RHTO_07904 – Chaperonin-containing t-complex zeta subunit, Cct6, Rhodotorula toruloides

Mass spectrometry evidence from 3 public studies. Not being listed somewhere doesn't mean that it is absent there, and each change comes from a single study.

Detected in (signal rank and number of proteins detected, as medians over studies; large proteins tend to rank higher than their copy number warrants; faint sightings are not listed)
- cultured cells	#390 of 2800 (3 studies, 300 to 500)

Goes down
- Rhodotorula toruloides cells grown on xylose in batch bioreactors | 120 h stationary phase vs 48 h exponential phase | 1.6× (n=3)
- Rhodotorula toruloides cells grown on xylose in batch bioreactors | 168 h late stationary phase vs 48 h exponential phase | 1.6× (n=3)